== A0A287EWS7 – Uncharacterized protein, Hordeum vulgare ==

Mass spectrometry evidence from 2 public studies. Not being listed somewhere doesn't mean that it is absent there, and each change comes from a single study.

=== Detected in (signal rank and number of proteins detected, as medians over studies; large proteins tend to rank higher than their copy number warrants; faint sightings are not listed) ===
- root [rank 230 of 1900 (1 study)]
- shoot [rank 230 of 1800 (1 study)]
- root tip [rank 500 of 3900 (1 study)]

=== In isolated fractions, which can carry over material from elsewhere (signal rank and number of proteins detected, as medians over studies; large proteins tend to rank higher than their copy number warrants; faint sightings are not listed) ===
- root tip, chromosome-depleted fraction [rank 550 of 4200 (1 study)]